tpi1 (Triosephosphate isomerase), Xenopus laevis

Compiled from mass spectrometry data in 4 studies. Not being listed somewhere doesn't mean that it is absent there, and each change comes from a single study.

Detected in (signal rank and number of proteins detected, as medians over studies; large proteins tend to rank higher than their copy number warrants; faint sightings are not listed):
• oocytes — #9 of 5100 (1 study)
• animal cap blastomeres — #27 of 740 (1 study)

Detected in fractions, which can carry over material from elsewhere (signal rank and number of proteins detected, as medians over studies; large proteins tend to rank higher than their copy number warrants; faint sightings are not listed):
• egg extract, sucrose gradient fraction — #240 of 2000 (1 study)
• egg extract, chromatin — #360 of 1200 (1 study)